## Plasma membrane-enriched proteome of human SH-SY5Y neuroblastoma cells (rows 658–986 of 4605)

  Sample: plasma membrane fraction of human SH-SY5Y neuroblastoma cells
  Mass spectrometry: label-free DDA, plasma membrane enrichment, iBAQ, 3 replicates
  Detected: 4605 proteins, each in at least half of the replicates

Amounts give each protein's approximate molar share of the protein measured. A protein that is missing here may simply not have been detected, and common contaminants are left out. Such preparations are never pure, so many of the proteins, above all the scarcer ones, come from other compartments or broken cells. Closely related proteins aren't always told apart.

| Rank | Gene | Protein | Share (ppm) | Found in |
| --- | --- | --- | --- | --- |
| 658 | ITGA2 | Integrin alpha-2 | 300 | 3/3 |
| 659 | SLC39A10 | Zinc transporter ZIP10 | 300 | 3/3 |
| 660 | CCT4 | T-complex protein 1 subunit delta | 300 | 3/3 |
| 661 | SDC1 | Syndecan-1 | 290 | 3/3 |
| 662 | GDI1 | Rab GDP dissociation inhibitor alpha | 290 | 3/3 |
| 663 | CHMP6 | Charged multivesicular body protein 6 | 290 | 3/3 |
| 664 | ITGA1 | Integrin alpha-1 | 290 | 3/3 |
| 665 | CD200 | OX-2 membrane glycoprotein | 290 | 3/3 |
| 666 | ANTXR1 | Anthrax toxin receptor 1 | 290 | 3/3 |
| 667 | LIN7A | Protein lin-7 homolog A | 290 | 3/3 |
| 668 | ENG | Endoglin | 290 | 3/3 |
| 669 | HNRNPA0 | Heterogeneous nuclear ribonucleoprotein A0 | 290 | 3/3 |
| 670 | IPO5 | Importin-5 | 290 | 3/3 |
| 671 | ELOC | Elongin-C | 290 | 3/3 |
| 672 | TMED5 | Transmembrane emp24 domain-containing protein 5 | 290 | 3/3 |
| 673 | SKP1 | S-phase kinase-associated protein 1 | 290 | 3/3 |
| 674 | CADM1 | Cell adhesion molecule 1 | 290 | 3/3 |
| 675 | NSDHL | Sterol-4-alpha-carboxylate 3-dehydrogenase, decarboxylating | 290 | 3/3 |
| 676 | COX6B1 | Cytochrome c oxidase subunit 6B1 | 290 | 3/3 |
| 677 | SLC30A1 | Proton-coupled zinc antiporter SLC30A1 | 290 | 3/3 |
| 678 | STX16 | Syntaxin-16 | 290 | 3/3 |
| 679 | ATP5MJ | ATP synthase F(0) complex subunit j, mitochondrial | 290 | 3/3 |
| 680 | DDX5 | Probable ATP-dependent RNA helicase DDX5 | 280 | 3/3 |
| 681 | CAP1 | Adenylyl cyclase-associated protein 1 | 280 | 3/3 |
| 682 | OCIAD2 | OCIA domain-containing protein 2 | 280 | 3/3 |
| 683 | CDC42SE2 | CDC42 small effector protein 2 | 280 | 3/3 |
| 684 | SVIP | Small VCP/p97-interacting protein | 280 | 3/3 |
| 685 | PRKCA | Protein kinase C alpha type | 280 | 3/3 |
| 686 | TMEM97 | Sigma intracellular receptor 2 | 280 | 3/3 |
| 687 | SLC5A6 | Sodium-dependent multivitamin transporter | 280 | 3/3 |
| 688 | CDK5 | Cyclin-dependent kinase 5 | 280 | 3/3 |
| 689 | CHMP4B | Charged multivesicular body protein 4b | 270 | 3/3 |
| 690 | KHDRBS1 | KH domain-containing, RNA-binding, signal transduction-associated protein 1 | 270 | 3/3 |
| 691 | DHCR7 | 7-dehydrocholesterol reductase | 270 | 3/3 |
| 692 | STX2 | Syntaxin-2 | 270 | 3/3 |
| 693 | ROR2 | Tyrosine-protein kinase transmembrane receptor ROR2 | 270 | 3/3 |
| 694 | LRRC57 | Leucine-rich repeat-containing protein 57 | 270 | 3/3 |
| 695 | NGFR | Tumor necrosis factor receptor superfamily member 16 | 270 | 3/3 |
| 696 | ST13/ST13P5/ST13P4 | Hsc70-interacting protein | 270 | 3/3 |
| 697 | GLMP | Glycosylated lysosomal membrane protein | 270 | 3/3 |
| 698 | SEC63 | Translocation protein SEC63 homolog | 270 | 3/3 |
| 699 | LRP1 | Prolow-density lipoprotein receptor-related protein 1 | 270 | 3/3 |
| 700 | ACSL3 | Fatty acid CoA ligase Acsl3 | 270 | 3/3 |
| 701 | VPS45 | Vacuolar protein sorting-associated protein 45 | 270 | 3/3 |
| 702 | TUFM | Elongation factor Tu, mitochondrial | 260 | 3/3 |
| 703 | SYT1 | Synaptotagmin-1 | 260 | 3/3 |
| 704 | DNAJC13 | DnaJ homolog subfamily C member 13 | 260 | 3/3 |
| 705 | TUBB3 | Tubulin beta-3 chain | 260 | 3/3 |
| 706 | CDK6 | Cyclin-dependent kinase 6 | 260 | 3/3 |
| 707 | GLO1 | Lactoylglutathione lyase | 260 | 3/3 |
| 708 | GGH | Gamma-glutamyl hydrolase | 260 | 3/3 |
| 709 | CS | Citrate synthase, mitochondrial | 260 | 3/3 |
| 710 | LMNB1 | Lamin-B1 | 260 | 3/3 |
| 711 | UBTD2 | Ubiquitin domain-containing protein 2 | 260 | 3/3 |
| 712 | FKBP2 | Peptidyl-prolyl cis-trans isomerase FKBP2 | 260 | 3/3 |
| 713 | TOMM6 | Mitochondrial import receptor subunit TOM6 homolog | 260 | 3/3 |
| 714 | UNC5C | Netrin receptor UNC5C | 260 | 3/3 |
| 715 | PTP4A2 | Protein tyrosine phosphatase type IVA 2 | 260 | 3/3 |
| 716 | PGD | 6-phosphogluconate dehydrogenase, decarboxylating | 260 | 3/3 |
| 717 | STRA6 | Receptor for retinol uptake STRA6 | 260 | 3/3 |
| 718 | FAT1 | Protocadherin Fat 1 | 260 | 3/3 |
| 719 | ADAM10 | Disintegrin and metalloproteinase domain-containing protein 10 | 260 | 3/3 |
| 720 | HADHA | Trifunctional enzyme subunit alpha, mitochondrial | 260 | 3/3 |
| 721 | KRTCAP2 | Dolichyl-diphosphooligosaccharide--protein glycosyltransferase subunit KCP2 | 260 | 3/3 |
| 722 | JAM3 | Junctional adhesion molecule C | 260 | 3/3 |
| 723 | TBCA | Tubulin-specific chaperone A | 250 | 3/3 |
| 724 | ATP11C | Phospholipid-transporting ATPase IG | 250 | 3/3 |
| 725 | DBI | Acyl-CoA-binding protein | 250 | 3/3 |
| 726 | SFXN3 | Sideroflexin-3 | 250 | 3/3 |
| 727 | LEPROTL1 | Leptin receptor overlapping transcript-like 1 | 250 | 3/3 |
| 728 | UBE2D3/UBE2D2 | Ubiquitin-conjugating enzyme E2 D3 | 250 | 3/3 |
| 729 | PSMA6 | Proteasome subunit alpha type-6 | 250 | 3/3 |
| 730 | HNRNPM | Heterogeneous nuclear ribonucleoprotein M | 250 | 3/3 |
| 731 | ANP32E | Acidic leucine-rich nuclear phosphoprotein 32 family member E | 250 | 3/3 |
| 732 | DDRGK1 | DDRGK domain-containing protein 1 | 250 | 3/3 |
| 733 | PSEN1 | Presenilin-1 | 250 | 3/3 |
| 734 | SNAP25 | Synaptosomal-associated protein 25 | 250 | 3/3 |
| 735 | STX10 | Syntaxin-10 | 250 | 3/3 |
| 736 | AIFM1 | Apoptosis-inducing factor 1, mitochondrial | 250 | 3/3 |
| 737 | MXRA8 | Matrix remodeling-associated protein 8 | 250 | 3/3 |
| 738 | ATAD1 | Outer mitochondrial transmembrane helix translocase | 250 | 3/3 |
| 739 | H2BC21/H2BC3/H2BC17/… | Histone H2B type 2-E | 250 | 3/3 |
| 740 | TOR1AIP2 | Torsin-1A-interacting protein 2 | 250 | 3/3 |
| 741 | TXN | Thioredoxin | 250 | 3/3 |
| 742 | TKT | Transketolase | 250 | 3/3 |
| 743 | TMEM30A | Cell cycle control protein 50A | 250 | 3/3 |
| 744 | MYH9 | Myosin-9 | 250 | 3/3 |
| 745 | APP | Amyloid-beta precursor protein | 250 | 3/3 |
| 746 | NDUFS5 | NADH dehydrogenase [ubiquinone] iron-sulfur protein 5 | 250 | 3/3 |
| 747 | FUS | RNA-binding protein FUS | 250 | 3/3 |
| 748 | OCIAD1 | OCIA domain-containing protein 1 | 250 | 3/3 |
| 749 | RHOT2 | Mitochondrial Rho GTPase 2 | 240 | 3/3 |
| 750 | DNAJA1 | DnaJ homolog subfamily A member 1 | 240 | 3/3 |
| 751 | MAP1B | Microtubule-associated protein 1B | 240 | 3/3 |
| 752 | TMED1 | Transmembrane emp24 domain-containing protein 1 | 240 | 3/3 |
| 753 | PVR | Poliovirus receptor | 240 | 3/3 |
| 754 | NCLN | BOS complex subunit NCLN | 240 | 3/3 |
| 755 | TIMM9 | Mitochondrial import inner membrane translocase subunit Tim9 | 240 | 3/3 |
| 756 | SDHA | Succinate dehydrogenase [ubiquinone] flavoprotein subunit, mitochondrial | 240 | 3/3 |
| 757 | PPP2CA | Serine/threonine-protein phosphatase 2A catalytic subunit alpha isoform | 240 | 3/3 |
| 758 | LRRC8A | Volume-regulated anion channel subunit LRRC8A | 240 | 3/3 |
| 759 | IGF2R | Cation-independent mannose-6-phosphate receptor | 240 | 3/3 |
| 760 | ITM2C | Integral membrane protein 2C | 240 | 3/3 |
| 761 | CDIPT | CDP-diacylglycerol--inositol 3-phosphatidyltransferase | 240 | 3/3 |
| 762 | ARPC4 | Actin-related protein 2/3 complex subunit 4 | 240 | 3/3 |
| 763 | VAT1 | Synaptic vesicle membrane protein VAT-1 homolog | 240 | 3/3 |
| 764 | SAMM50 | Sorting and assembly machinery component 50 homolog | 240 | 3/3 |
| 765 | KRAS | GTPase KRas | 230 | 3/3 |
| 766 | VPS35 | Vacuolar protein sorting-associated protein 35 | 230 | 3/3 |
| 767 | RAB8A | Ras-related protein Rab-8A | 230 | 3/3 |
| 768 | ELOVL1 | Very long chain fatty acid elongase 1 | 230 | 3/3 |
| 769 | IGSF3 | Immunoglobulin superfamily member 3 | 230 | 3/3 |
| 770 | PABPC1 | Polyadenylate-binding protein 1 | 230 | 3/3 |
| 771 | RAB5B | Ras-related protein Rab-5B | 230 | 3/3 |
| 772 | SYNJ2BP | Synaptojanin-2-binding protein | 230 | 3/3 |
| 773 | SRC | Proto-oncogene tyrosine-protein kinase Src | 230 | 3/3 |
| 774 | PSMA4 | Proteasome subunit alpha type-4 | 230 | 3/3 |
| 775 | ACTR3 | Actin-related protein 3 | 230 | 3/3 |
| 776 | CAND1 | Cullin-associated NEDD8-dissociated protein 1 | 230 | 3/3 |
| 777 | EMC3 | ER membrane protein complex subunit 3 | 230 | 3/3 |
| 778 | TMPO | Lamina-associated polypeptide 2, isoform alpha | 230 | 3/3 |
| 779 | NDUFA4 | Cytochrome c oxidase subunit NDUFA4 | 230 | 3/3 |
| 780 | PPA1 | Inorganic pyrophosphatase | 230 | 3/3 |
| 781 | ATP7A | Copper-transporting ATPase 1 | 230 | 3/3 |
| 782 | FLNA | Filamin-A | 220 | 3/3 |
| 783 | CEND1 | Cell cycle exit and neuronal differentiation protein 1 | 220 | 3/3 |
| 784 | SND1 | Staphylococcal nuclease domain-containing protein 1 | 220 | 3/3 |
| 785 | PCNA | Proliferating cell nuclear antigen | 220 | 3/3 |
| 786 | CNTN1 | Contactin-1 | 220 | 3/3 |
| 787 | THSD7A | Thrombospondin type-1 domain-containing protein 7A | 220 | 3/3 |
| 788 | LBR | Delta(14)-sterol reductase LBR | 220 | 3/3 |
| 789 | CLTA | Clathrin light chain A | 220 | 3/3 |
| 790 | GALNT2 | Polypeptide N-acetylgalactosaminyltransferase 2 | 220 | 3/3 |
| 791 | ELMOD2 | ELMO domain-containing protein 2 | 220 | 3/3 |
| 792 | PTMS | Parathymosin | 220 | 3/3 |
| 793 | CLGN | Calmegin | 220 | 3/3 |
| 794 | NDUFB11 | NADH dehydrogenase [ubiquinone] 1 beta subcomplex subunit 11, mitochondrial | 220 | 3/3 |
| 795 | ILVBL | 2-hydroxyacyl-CoA lyase 2 | 220 | 3/3 |
| 796 | SLC25A24 | Mitochondrial adenyl nucleotide antiporter SLC25A24 | 220 | 3/3 |
| 797 | RAB6D | Ras-related protein Rab-6D | 220 | 3/3 |
| 798 | SLC39A1 | Zinc transporter ZIP1 | 220 | 3/3 |
| 799 | SLC25A1 | Tricarboxylate transport protein, mitochondrial | 220 | 3/3 |
| 800 | PSMA1 | Proteasome subunit alpha type-1 | 210 | 3/3 |
| 801 | LSAMP | Limbic system-associated membrane protein | 210 | 3/3 |
| 802 | UFM1 | Ubiquitin-fold modifier 1 | 210 | 3/3 |
| 803 | CTNNA2 | Catenin alpha-2 | 210 | 3/3 |
| 804 | EIF4A3 | Eukaryotic initiation factor 4A-III | 210 | 3/3 |
| 805 | FAM234A | Protein FAM234A | 210 | 3/3 |
| 806 | STXBP3 | Syntaxin-binding protein 3 | 210 | 3/3 |
| 807 | EPHA2 | Ephrin type-A receptor 2 | 210 | 3/3 |
| 808 | ARF4 | ADP-ribosylation factor 4 | 210 | 3/3 |
| 809 | MGST2 | Microsomal glutathione S-transferase 2 | 210 | 2/3 |
| 810 | UBE2L3/UBE2L5 | Ubiquitin-conjugating enzyme E2 L3 | 210 | 3/3 |
| 811 | FKBP8 | Peptidyl-prolyl cis-trans isomerase FKBP8 | 210 | 3/3 |
| 812 | CDK1 | Cyclin-dependent kinase 1 | 210 | 3/3 |
| 813 | TBL2 | Transducin beta-like protein 2 | 210 | 3/3 |
| 814 | POR | NADPH--cytochrome P450 reductase | 210 | 3/3 |
| 815 | CNPY3 | Protein canopy homolog 3 | 210 | 3/3 |
| 816 | NECTIN2 | Nectin-2 | 210 | 3/3 |
| 817 | COA3 | Cytochrome c oxidase assembly factor 3 homolog, mitochondrial | 210 | 3/3 |
| 818 | EMC2 | ER membrane protein complex subunit 2 | 210 | 3/3 |
| 819 | RAB4A | Ras-related protein Rab-4A | 210 | 3/3 |
| 820 | ADH5 | Alcohol dehydrogenase class-3 | 210 | 3/3 |
| 821 | UFSP2 | Ufm1-specific protease 2 | 200 | 3/3 |
| 822 | UBE2I | SUMO-conjugating enzyme UBC9 | 200 | 3/3 |
| 823 | FKBP1A | Peptidyl-prolyl cis-trans isomerase FKBP1A | 200 | 3/3 |
| 824 | FIS1 | Mitochondrial fission 1 protein | 200 | 3/3 |
| 825 | SCPEP1 | Retinoid-inducible serine carboxypeptidase | 200 | 3/3 |
| 826 | SLC39A6 | Zinc transporter ZIP6 | 200 | 3/3 |
| 827 | RPS21 | Small ribosomal subunit protein eS21 | 200 | 3/3 |
| 828 | SLC35A4 | SLC35A4 upstream open reading frame protein | 200 | 3/3 |
| 829 | NDUFS3 | NADH dehydrogenase [ubiquinone] iron-sulfur protein 3, mitochondrial | 200 | 3/3 |
| 830 | SORT1 | Sortilin | 200 | 3/3 |
| 831 | CPT1A | Carnitine O-palmitoyltransferase 1, liver isoform | 200 | 3/3 |
| 832 | CMTM7 | CKLF-like MARVEL transmembrane domain-containing protein 7 | 200 | 3/3 |
| 833 | SPTLC1 | Serine palmitoyltransferase 1 | 200 | 3/3 |
| 834 | RAB9A | Ras-related protein Rab-9A | 200 | 3/3 |
| 835 | MT-CO3 | Cytochrome c oxidase subunit 3 | 200 | 3/3 |
| 836 | SNTB2 | Beta-2-syntrophin | 200 | 3/3 |
| 837 | CCNY | Cyclin-Y | 200 | 3/3 |
| 838 | DEGS1 | Sphingolipid delta(4)-desaturase DES1 | 200 | 3/3 |
| 839 | ZC3HAV1L | Zinc finger CCCH-type antiviral protein 1-like | 200 | 3/3 |
| 840 | EMC8 | ER membrane protein complex subunit 8 | 200 | 3/3 |
| 841 | RUVBL2 | RuvB-like 2 | 200 | 3/3 |
| 842 | CLDND1 | Claudin domain-containing protein 1 | 190 | 3/3 |
| 843 | PTPN11 | Tyrosine-protein phosphatase non-receptor type 11 | 190 | 3/3 |
| 844 | CTSA | Lysosomal protective protein | 190 | 3/3 |
| 845 | RHEB | GTP-binding protein Rheb | 190 | 3/3 |
| 846 | NIPSNAP1 | Protein NipSnap homolog 1 | 190 | 3/3 |
| 847 | FKBP10 | Peptidyl-prolyl cis-trans isomerase FKBP10 | 190 | 3/3 |
| 848 | UQCRFS1/UQCRFS1P1 | Cytochrome b-c1 complex subunit Rieske, mitochondrial | 190 | 3/3 |
| 849 | HIGD2A | HIG1 domain family member 2A, mitochondrial | 190 | 2/3 |
| 850 | TMEM230 | Transmembrane protein 230 | 190 | 3/3 |
| 851 | SDF4 | 45 kDa calcium-binding protein | 190 | 3/3 |
| 852 | ALDH3A2 | Aldehyde dehydrogenase family 3 member A2 | 190 | 3/3 |
| 853 | CHID1 | Chitinase domain-containing protein 1 | 190 | 3/3 |
| 854 | DERL2 | Derlin-2 | 190 | 3/3 |
| 855 | HADHB | Trifunctional enzyme subunit beta, mitochondrial | 190 | 3/3 |
| 856 | SLC39A9 | Zinc transporter ZIP9 | 190 | 3/3 |
| 857 | MSMO1 | Methylsterol monooxygenase 1 | 190 | 3/3 |
| 858 | PRPF19 | Pre-mRNA-processing factor 19 | 190 | 3/3 |
| 859 | EIF6 | Eukaryotic translation initiation factor 6 | 190 | 3/3 |
| 860 | ALDOC | Fructose-bisphosphate aldolase C | 190 | 3/3 |
| 861 | TMEM184C | Transmembrane protein 184C | 190 | 3/3 |
| 862 | NPC2 | NPC intracellular cholesterol transporter 2 | 190 | 3/3 |
| 863 | MDH1 | Malate dehydrogenase, cytoplasmic | 190 | 3/3 |
| 864 | TOMM5 | Mitochondrial import receptor subunit TOM5 homolog | 190 | 3/3 |
| 865 | SLC35B2 | Adenosine 3'-phospho 5'-phosphosulfate transporter 1 | 190 | 3/3 |
| 866 | AK2 | Adenylate kinase 2, mitochondrial | 190 | 3/3 |
| 867 | KIF5B | Kinesin-1 heavy chain | 190 | 3/3 |
| 868 | HSD17B10 | 3-hydroxyacyl-CoA dehydrogenase type-2 | 180 | 3/3 |
| 869 | SLC38A1 | Sodium-coupled neutral amino acid symporter 1 | 180 | 3/3 |
| 870 | JAM2 | Junctional adhesion molecule B | 180 | 3/3 |
| 871 | EEF1G | Elongation factor 1-gamma | 180 | 3/3 |
| 872 | CAPZA1 | F-actin-capping protein subunit alpha-1 | 180 | 3/3 |
| 873 | HLA-A | HLA class I histocompatibility antigen, A alpha chain | 180 | 3/3 |
| 874 | VPS29 | Vacuolar protein sorting-associated protein 29 | 180 | 3/3 |
| 875 | ARF6 | ADP-ribosylation factor 6 | 180 | 3/3 |
| 876 | STX6 | Syntaxin-6 | 180 | 3/3 |
| 877 | OSBPL8 | Oxysterol-binding protein-related protein 8 | 180 | 3/3 |
| 878 | DDX21 | Nucleolar RNA helicase 2 | 180 | 3/3 |
| 879 | SLC7A6 | Y+L amino acid transporter 2 | 180 | 3/3 |
| 880 | PRKACA | cAMP-dependent protein kinase catalytic subunit alpha | 180 | 3/3 |
| 881 | PALS2 | Protein PALS2 | 180 | 3/3 |
| 882 | PSMB4 | Proteasome subunit beta type-4 | 180 | 3/3 |
| 883 | SNX3 | Sorting nexin-3 | 180 | 3/3 |
| 884 | UBE2M | NEDD8-conjugating enzyme Ubc12 | 180 | 3/3 |
| 885 | STMN2 | Stathmin-2 | 180 | 3/3 |
| 886 | PRDX3 | Thioredoxin-dependent peroxide reductase, mitochondrial | 170 | 3/3 |
| 887 | TSPAN13 | Tetraspanin-13 | 170 | 3/3 |
| 888 | LPCAT1 | Lysophosphatidylcholine acyltransferase 1 | 170 | 3/3 |
| 889 | COX6A1 | Cytochrome c oxidase subunit 6A1, mitochondrial | 170 | 3/3 |
| 890 | TIMM23/TIMM23B | Mitochondrial import inner membrane translocase subunit Tim23 | 170 | 3/3 |
| 891 | TENM4 | Teneurin-4 | 170 | 3/3 |
| 892 | HCCS | Holocytochrome c-type synthase | 170 | 3/3 |
| 893 | HSPH1 | Heat shock protein 105 kDa | 170 | 3/3 |
| 894 | RBM8A | RNA-binding protein 8A | 170 | 3/3 |
| 895 | ARMC10 | Armadillo repeat-containing protein 10 | 170 | 3/3 |
| 896 | GOSR1 | Golgi SNAP receptor complex member 1 | 170 | 3/3 |
| 897 | NDUFB6 | NADH dehydrogenase [ubiquinone] 1 beta subcomplex subunit 6 | 170 | 3/3 |
| 898 | IST1 | IST1 homolog | 170 | 3/3 |
| 899 | CRIP2 | Cysteine-rich protein 2 | 170 | 3/3 |
| 900 | ELOB | Elongin-B | 170 | 3/3 |
| 901 | SHMT2 | Serine hydroxymethyltransferase, mitochondrial | 170 | 3/3 |
| 902 | TSPO | Translocator protein | 170 | 3/3 |
| 903 | PSMA3 | Proteasome subunit alpha type-3 | 170 | 3/3 |
| 904 | FLVCR1 | Choline/ethanolamine transporter FLVCR1 | 170 | 3/3 |
| 905 | HSD17B4 | Peroxisomal multifunctional enzyme type 2 | 170 | 3/3 |
| 906 | TMEM222 | Transmembrane protein 222 | 170 | 3/3 |
| 907 | CLCN3 | H(+)/Cl(-) exchange transporter 3 | 170 | 3/3 |
| 908 | PSMB6 | Proteasome subunit beta type-6 | 170 | 3/3 |
| 909 | EMC1 | ER membrane protein complex subunit 1 | 170 | 3/3 |
| 910 | ORMDL1 | ORM1-like protein 1 | 170 | 3/3 |
| 911 | SRSF7 | Serine/arginine-rich splicing factor 7 | 170 | 2/3 |
| 912 | PRKDC | DNA-dependent protein kinase catalytic subunit | 170 | 3/3 |
| 913 | MATR3 | Matrin-3 | 170 | 3/3 |
| 914 | CISD1 | CDGSH iron-sulfur domain-containing protein 1 | 170 | 3/3 |
| 915 | PSMB3 | Proteasome subunit beta type-3 | 170 | 3/3 |
| 916 | IDH2 | Isocitrate dehydrogenase [NADP], mitochondrial | 160 | 3/3 |
| 917 | DYNC1H1 | Cytoplasmic dynein 1 heavy chain 1 | 160 | 3/3 |
| 918 | PDGFRB | Platelet-derived growth factor receptor beta | 160 | 3/3 |
| 919 | AP1M1 | AP-1 complex subunit mu-1 | 160 | 3/3 |
| 920 | SLC4A7 | Sodium bicarbonate cotransporter 3 | 160 | 3/3 |
| 921 | ATXN10 | Ataxin-10 | 160 | 3/3 |
| 922 | OPA1 | Dynamin-like GTPase OPA1, mitochondrial | 160 | 3/3 |
| 923 | TMED3 | Transmembrane emp24 domain-containing protein 3 | 160 | 3/3 |
| 924 | BRI3BP | BRI3-binding protein | 160 | 3/3 |
| 925 | BAX | Apoptosis regulator BAX | 160 | 3/3 |
| 926 | NDUFB1 | NADH dehydrogenase [ubiquinone] 1 beta subcomplex subunit 1 | 160 | 3/3 |
| 927 | NARS1 | Asparagine--tRNA ligase, cytoplasmic | 160 | 3/3 |
| 928 | ATAD3A | ATPase family AAA domain-containing protein 3A | 160 | 3/3 |
| 929 | TMEM106B | Transmembrane protein 106B | 160 | 3/3 |
| 930 | S100A11 | Protein S100-A11 | 160 | 3/3 |
| 931 | SGPL1 | Sphingosine-1-phosphate lyase 1 | 160 | 3/3 |
| 932 | SLIRP | SRA stem-loop-interacting RNA-binding protein, mitochondrial | 160 | 3/3 |
| 933 | EPB41L3 | Band 4.1-like protein 3 | 160 | 3/3 |
| 934 | TAGLN3 | Transgelin-3 | 160 | 3/3 |
| 935 | THEM6 | Protein THEM6 | 160 | 3/3 |
| 936 | PIGU | GPI-anchor transamidase component PIGU | 160 | 3/3 |
| 937 | LPCAT2 | Lysophosphatidylcholine acyltransferase 2 | 160 | 3/3 |
| 938 | SRSF2 | Serine/arginine-rich splicing factor 2 | 160 | 3/3 |
| 939 | RAB3D | Ras-related protein Rab-3D | 160 | 3/3 |
| 940 | NDUFA13 | NADH dehydrogenase [ubiquinone] 1 alpha subcomplex subunit 13 | 160 | 3/3 |
| 941 | ADAM22 | Disintegrin and metalloproteinase domain-containing protein 22 | 160 | 3/3 |
| 942 | PLOD3 | Multifunctional procollagen lysine hydroxylase and glycosyltransferase LH3 | 160 | 3/3 |
| 943 | TMEM119 | Transmembrane protein 119 | 160 | 3/3 |
| 944 | RHOB | Rho-related GTP-binding protein RhoB | 160 | 3/3 |
| 945 | FAM98B | Protein FAM98B | 160 | 3/3 |
| 946 | GPD2 | Glycerol-3-phosphate dehydrogenase, mitochondrial | 160 | 3/3 |
| 947 | BOLA2 | BolA-like protein 2 | 160 | 3/3 |
| 948 | ACTR1A | Alpha-centractin | 160 | 3/3 |
| 949 | DDAH2 | Putative hydrolase DDAH2 | 160 | 3/3 |
| 950 | PFDN5 | Prefoldin subunit 5 | 160 | 3/3 |
| 951 | ERH | Enhancer of rudimentary homolog | 160 | 2/3 |
| 952 | ANP32B | Acidic leucine-rich nuclear phosphoprotein 32 family member B | 160 | 3/3 |
| 953 | RBBP4 | Histone-binding protein RBBP4 | 150 | 3/3 |
| 954 | SLC12A9 | Solute carrier family 12 member 9 | 150 | 3/3 |
| 955 | KIAA1549 | UPF0606 protein KIAA1549 | 150 | 3/3 |
| 956 | TOMM7 | Mitochondrial import receptor subunit TOM7 homolog | 150 | 3/3 |
| 957 | ERLIN1 | Erlin-1 | 150 | 3/3 |
| 958 | SMIM20 | Small integral membrane protein 20 | 150 | 3/3 |
| 959 | DYNC1I2 | Cytoplasmic dynein 1 intermediate chain 2 | 150 | 3/3 |
| 960 | RAP2A | Ras-related protein Rap-2a | 150 | 3/3 |
| 961 | NDUFB8 | NADH dehydrogenase [ubiquinone] 1 beta subcomplex subunit 8, mitochondrial | 150 | 3/3 |
| 962 | UQCRQ | Cytochrome b-c1 complex subunit 8 | 150 | 3/3 |
| 963 | PSMB5 | Proteasome subunit beta type-5 | 150 | 3/3 |
| 964 | VANGL2 | Vang-like protein 2 | 150 | 3/3 |
| 965 | LIN7C | Protein lin-7 homolog C | 150 | 3/3 |
| 966 | PODXL2 | Podocalyxin-like protein 2 | 150 | 3/3 |
| 967 | CNN3 | Calponin-3 | 150 | 3/3 |
| 968 | VAMP4 | Vesicle-associated membrane protein 4 | 150 | 3/3 |
| 969 | BPNT2 | Golgi-resident adenosine 3',5'-bisphosphate 3'-phosphatase | 150 | 3/3 |
| 970 | ACTN4 | Alpha-actinin-4 | 150 | 3/3 |
| 971 | BET1L | BET1-like protein | 150 | 3/3 |
| 972 | UBA52 | Ubiquitin-ribosomal protein eL40 fusion protein | 150 | 3/3 |
| 973 | APOO | MICOS complex subunit MIC26 | 150 | 3/3 |
| 974 | ERGIC3 | Endoplasmic reticulum-Golgi intermediate compartment protein 3 | 150 | 3/3 |
| 975 | PDCD6IP | Programmed cell death 6-interacting protein | 150 | 3/3 |
| 976 | NDUFB3 | NADH dehydrogenase [ubiquinone] 1 beta subcomplex subunit 3 | 150 | 3/3 |
| 977 | TPD52L2 | Tumor protein D54 | 150 | 3/3 |
| 978 | RTL1 | Retrotransposon-like protein 1 | 150 | 3/3 |
| 979 | TMEM87A | Transmembrane protein 87A | 150 | 3/3 |
| 980 | B2M | Beta-2-microglobulin | 150 | 3/3 |
| 981 | LUC7L2 | Putative RNA-binding protein Luc7-like 2 | 150 | 3/3 |
| 982 | NOMO1 | BOS complex subunit NOMO1 | 150 | 3/3 |
| 983 | H2AC18/H2AC20 | Histone H2A type 2-A | 150 | 3/3 |
| 984 | SFT2D2 | Vesicle transport protein SFT2B | 150 | 3/3 |
| 985 | IPO9 | Importin-9 | 150 | 3/3 |
| 986 | H1-10 | Histone H1.10 | 150 | 3/3 |